## MscS Mechanosensitive ion channel (Amuc_1320) in Akkermansia muciniphila [B2UKM1]

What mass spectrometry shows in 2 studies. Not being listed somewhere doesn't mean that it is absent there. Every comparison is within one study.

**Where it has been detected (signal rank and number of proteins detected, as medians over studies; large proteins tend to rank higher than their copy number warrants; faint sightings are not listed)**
cultured cells [#940 of 1400 (1 study)]
feces (Mus musculus with Bacteroides caecimuris with Akkermansia muciniphila) [#2500 of 3900 (1 study)]

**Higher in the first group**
added Akkermansia muciniphila vs Bacteroides caecimuris alone, in control mice [feces of gnotobiotic mice colonized with Bacteroides caecimuris]: quantified only in wild type, +Akkermansia (n=6)
added Akkermansia muciniphila vs Bacteroides caecimuris alone, in Hsp60-deleted mice [feces of gnotobiotic mice colonized with Bacteroides caecimuris]: quantified only in Hsp60 deletion, +Akkermansia (n=6)